# Homo sapiens TEPSIN, AP-4 complex accessory subunit Tepsin

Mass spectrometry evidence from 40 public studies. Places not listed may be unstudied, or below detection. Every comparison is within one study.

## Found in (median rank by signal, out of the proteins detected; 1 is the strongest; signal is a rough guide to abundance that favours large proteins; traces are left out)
- medulloblastoma  rank 2200 of 7200 (1 study)
- mesenchymal stem cells  rank 3100 of 6300 (1 study)
- HEK293T cells  rank 3600 of 7600 (4 studies, 3000 to 5400)
- Huh7 cells  rank 4000 of 9000 (2 studies, 1500 to 6400)
- K029A cells  rank 3500 of 6600 (1 study)
- SCaBER cells  rank 3600 of 5400 (1 study)
- PANC-1 cells  rank 4800 of 8400 (1 study)
- MEL202 R625G-DEG cells  rank 4700 of 7900 (1 study)
- MCF7 cells  rank 4500 of 7300 (1 study)
- organotypic epidermis  rank 4400 of 6700 (1 study)
- skin organoid epidermis  rank 4700 of 7100 (1 study)
- induced pluripotent stem cells  rank 5000 of 7200 (1 study)
- trophectoderm-like cells  rank 6000 of 8600 (1 study)
- SK-MEL-28 cells  rank 6900 of 11000 (1 study)
- HCT116 cells  rank 6900 of 11000 (1 study)
- HEK293 cells  rank 7000 of 11000 (1 study)
- LS180 cells  rank 7100 of 11000 (1 study)
- 1321N1 cells  rank 7500 of 11000 (1 study)

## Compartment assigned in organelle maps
- cytosol  HEK293 cells

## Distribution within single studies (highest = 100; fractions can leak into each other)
- thyroid cancer cells 100, haematopoietic and lymphoid cancer cell lines 88, liver cancer cell lines 76, pleura cancer cell lines 76, down to prostate cancer cell lines 38
- HCC1599 cells 100, HCC2157 cells 95, MDA-MB-231 cells 88, MDA-MB-468 cells 77, down to BT-549 cells 56

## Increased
- DZNep vs vehicle, SARS-CoV infected [human A549-ACE2 cells]: quantified only in SARS-CoV DZNep (n=4)
- DZNep vs vehicle, SARS-CoV-2 infected [human A549-ACE2 cells]: quantified only in SARS-CoV-2 DZNep (n=4)
- HSV-1 infection 48 h vs 0 h [human gingival fibroblasts cultured in vitro]: 1.5x (n=3)
- passage 0 vs day 17 of differentiation [human induced pluripotent stem cells differentiated into keratinocytes in culture]: 1.7x (n=5)
- STARD7 shRNA knockdown vs control shRNA [human MCF7 breast cancer cells]: 2.2x (n=3)
- IFN-γ (48 h) vs no IFN-γ, both with negative control siRNA [human NCI-H1944 lung adenocarcinoma cells]: 1.3x (n=3)
- ATG9A knockout vs sgGAL4 control [human OVCAR-8 ovarian cancer cells]: 1.8x (n=3)
- SW620 vs SW480 cells [human SW620 colorectal adenocarcinoma cells vs human SW480 colorectal adenocarcinoma cells]: 1.4x (n=3)
- temozolomide for 10 days vs untreated [human U251 glioblastoma cells under continuous temozolomide treatment]: 1.9x (n=5)

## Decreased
- gefitinib (48 h) vs untreated, both with control siRNA [human A431 epidermoid carcinoma cells]: 1.4x (n=3)
- osteogenic induction for 14 days vs growth medium (day 0), mock control cells [human ASC/TERT1 adipose-derived mesenchymal stem cells carrying an empty vector]: 1.7x (n=3)
- NDUFAF4 knockout vs wild type [human HEK293T cells]: 1.6x (n=3)
- NDUFB10 knockout vs wild type [human HEK293T cells]: quantified only in wild type (n=3)
- iPSC-derived endothelial cells (day 21) vs undifferentiated iPSCs [human iPSC-derived endothelial cells vs human induced pluripotent stem cells]: 5.5x (n=3)
- 5 uM brequinar (24 h) vs DMSO [human PaTu-8988T pancreatic cancer cells]: 1.7x (n=3)
- miR-143 mimic vs scrambled control miRNA [primary human retinal endothelial cells]: 1.9x (n=4)
- MVA infection (12 h) vs mock-infected (12 h) [PMA-differentiated human THP-1 macrophages]: 1.4x (n=2)

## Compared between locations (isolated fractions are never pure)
- membrane/organelle fraction vs cytosol, resting cells [Homo sapiens CD4+ T cells]: 1.5x lower (n=3)

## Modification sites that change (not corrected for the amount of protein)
- S333 phosphorylation (Q96N21): MRTX1257 (24 h) vs DMSO [human NCI-H358 lung cancer cells]: 1.3x lower (n=4)
- S356 phosphorylation (Q96N21): 30 min anti-IgM stimulation vs unstimulated, both with DMSO solvent [human BL-2 Burkitt lymphoma cells]: 1.3x higher (n=2)
- S356 phosphorylation (Q96N21): 10% serum (10 min) vs untreated [human cardiac myocytes (HCM) in culture]: 1.5x higher (n=4)
- S356 phosphorylation (Q96N21): cisplatin for 24 h vs untreated, V5-CT45 cells [human OVCAR5 ovarian cancer cells]: 2.2x lower (n=4)
- S455 phosphorylation (Q96N21): 30 min anti-IgM stimulation vs unstimulated, both with DMSO solvent [human BL-2 Burkitt lymphoma cells]: 2.4x lower (n=2)